Short-chain fatty acids in human bronchoalveolar lavage fluid from HIV-associated bacterial pneumonia, grouped by bacterial PFOR gene abundance

Bronchoalveolar lavage fluid was collected from people with HIV who had bacterial pneumonia. Short-chain fatty acids were measured by gas chromatography–mass spectrometry. Samples were grouped by how abundant the bacterial gene for pyruvate:ferredoxin oxidoreductase (PFOR) was in the lung microbiota. PFOR is an enzyme of anaerobic bacteria that turns pyruvate into acetyl-CoA, a step on the route to fermentation products such as acetate and butyrate.

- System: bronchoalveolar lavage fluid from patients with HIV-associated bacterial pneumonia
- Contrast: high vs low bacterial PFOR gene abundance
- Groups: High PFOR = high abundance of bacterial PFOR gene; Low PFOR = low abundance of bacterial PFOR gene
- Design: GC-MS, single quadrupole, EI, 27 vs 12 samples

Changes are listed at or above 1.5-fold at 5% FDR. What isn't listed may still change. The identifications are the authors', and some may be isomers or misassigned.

Of 3 compounds tested, none was higher and 1 lower in “High PFOR” than in “Low PFOR”.

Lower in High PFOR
Hexanoic acid: 1.5-fold, 25/27 agree.

Hexanoic acid is lower where PFOR is high; with six carbons it is often classed as a medium-chain rather than a short-chain acid.